Title: Proteasome subunit alpha type-4 (Psma4) in Rattus norvegicus

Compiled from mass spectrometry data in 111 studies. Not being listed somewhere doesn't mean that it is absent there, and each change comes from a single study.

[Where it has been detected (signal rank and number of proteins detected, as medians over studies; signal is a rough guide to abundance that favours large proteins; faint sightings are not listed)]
- oligodendrocyte precursor cells  rank 170 of 3400 (1 study)
- spermatids  rank 250 of 4200 (1 study)
- NR8383 cells  rank 320 of 6000 (1 study)
- spermatocytes  rank 280 of 4300 (1 study)
- PC12 cells  rank 260 of 3600 (3 studies, 180 to 340)
- INS-1E cells  rank 380 of 6300 (2 studies, 330 to 440)
- thymus  rank 360 of 3800 (1 study)
- Sertoli cells  rank 410 of 4400 (1 study)
- testis  rank 350 of 3000 (4 studies, 290 to 400)
- INS-1 832/13 cells  rank 390 of 3200 (1 study)
- lung  rank 500 of 5100 (3 studies, 430 to 640)
- cardiomyocytes  rank 440 of 3500 (4 studies, 390 to 760)
- spinal cord  rank 560 of 5500 (4 studies, 75 to 1100)
- saliva  rank 140 of 360 (1 study)
- ovary  rank 410 of 2400 (1 study)
- spleen  rank 440 of 2600 (1 study)
- atrial cardiomyocytes  rank 570 of 4400 (1 study)
- right ventricle  rank 490 of 3200 (2 studies, 300 to 690)
- glomerulus  rank 690 of 6200 (1 study)
- ependymal cells  rank 300 of 1100 (1 study)
- bone marrow mesenchymal stromal cells  rank 810 of 7300 (1 study)
- left atrium  rank 710 of 5600 (1 study)
- prostate  rank 600 of 3900 (1 study)
- left ventricle  rank 710 of 5400 (1 study)
- right atrium  rank 740 of 5700 (1 study)
- kidney  rank 620 of 4000 (6 studies, 390 to 830)
- kidney tubules  rank 790 of 5900 (1 study)
- submandibular gland  rank 710 of 4700 (1 study)
- frontal cortex  rank 790 of 5800 (2 studies, 790 to 800)
- trigeminal ganglion  rank 750 of 4800 (1 study)
- cerebellum molecular layer  rank 770 of 5100 (1 study)
- cerebral cortex  rank 680 of 3900 (1 study)
- liver  rank 640 of 3300 (13 studies, middle half 530 to 870)
- heart primordium  rank 960 of 7200 (1 study)
- astrocytes  rank 550 of 2200 (2 studies, 450 to 650)
- skeletal muscle  rank 600 of 2600 (2 studies, 560 to 630)
- primitive heart tube  rank 1000 of 7100 (1 study)
- primary hepatocytes  rank 560 of 2200 (1 study)
- medial amygdala  rank 820 of 4500 (1 study)
- RCS cells  rank 710 of 3400 (1 study)
- neurointermediate lobe of pituitary  rank 1000 of 7400 (2 studies, 740 to 1400)
- heart left ventricle  rank 710 of 3300 (4 studies, 570 to 960)
- brain  rank 720 of 3200 (9 studies, middle half 610 to 840)
- hippocampus  rank 820 of 4200 (10 studies, middle half 730 to 990)
- cultured neuronal cells  rank 1000 of 6300 (1 study)
- C6 cells  rank 500 of 1300 (1 study)
- skin  rank 390 of 780 (1 study)
- nucleus accumbens  rank 1100 of 5900 (2 studies, 1000 to 1100)
- R28 cells  rank 930 of 4200 (1 study)
- muscle  rank 560 of 1400 (1 study)
- cerebellar white matter  rank 1000 of 4900 (1 study)
- colon  rank 680 of 1800 (1 study)
- cortical neurons  rank 920 of 3300 (2 studies, 710 to 1100)
- heart ventricle  rank 740 of 2100 (1 study)
- cochlea  rank 730 of 2000 (1 study)
- heart  rank 750 of 2100 (14 studies, middle half 650 to 960)
- bronchoalveolar lavage fluid  rank 570 of 1100 (1 study)
- visual cortex  rank 770 of 1900 (1 study)
- neocortex  rank 1000 of 3300 (1 study)
- cardiac fibroblasts  rank 970 of 2800 (1 study)
- spinal dorsal horn  rank 780 of 1700 (1 study)
- lateral septum  rank 1200 of 3800 (1 study)
- medial prefrontal cortex  rank 1300 of 4500 (1 study)
- blood  rank 760 of 1400 (1 study)
- cardiomyocyte-neuron co-culture  rank 1100 of 2500 (1 study)
- INS-1 cells  rank 1800 of 5000 (1 study)

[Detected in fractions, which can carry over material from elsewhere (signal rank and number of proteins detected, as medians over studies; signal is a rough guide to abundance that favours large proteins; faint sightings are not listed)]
- brain, synaptic vesicles  rank 120 of 3200 (1 study)
- liver, microsomes  rank 170 of 5400 (1 study)
- INS-1E cells, cytoplasm  rank 210 of 6800 (1 study)
- neonatal ventricular myocytes, culture medium  rank 94 of 620 (1 study)
- juxtamedullary renal cortex, depleted of abundant proteins  rank 320 of 1500 (1 study)
- PC12 cells, culture medium  rank 360 of 1600 (2 studies, 350 to 360)
- outer renal cortex, depleted of abundant proteins  rank 370 of 1500 (1 study)
- cultured neurons, membranes  rank 470 of 2300 (1 study)
- L6 myoblasts, membranes  rank 970 of 6200 (1 study)
- frontal cortex, synaptosomes  rank 1000 of 6700 (1 study)
- striatum, membranes  rank 660 of 2400 (1 study)
- cultured neuronal cells, culture medium  rank 730 of 2900 (1 study)
- INS-1E cells, membranes  rank 1600 of 9300 (1 study)

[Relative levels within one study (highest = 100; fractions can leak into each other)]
- fractions of INS-1E cells: cytoplasm 100, whole 38, membranes 8, nucleus 3

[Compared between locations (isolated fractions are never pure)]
- cardiac fibroblasts vs cardiomyocytes, in Rattus norvegicus: 1.6× lower (n=3)
- cytoplasm vs total lysate, in Rattus norvegicus INS-1E cells: 2× higher (n=3)
- membrane fraction vs total lysate, in Rattus norvegicus INS-1E cells: 5.4× lower (n=3)
- nucleus vs total lysate, in Rattus norvegicus INS-1E cells: 12× lower (n=3)
- skeletal muscle vs liver, both fresh frozen, in Rattus norvegicus: 1.6× lower (n=4)
- testis vs kidney, in Rattus norvegicus: 1.8× higher (n=4)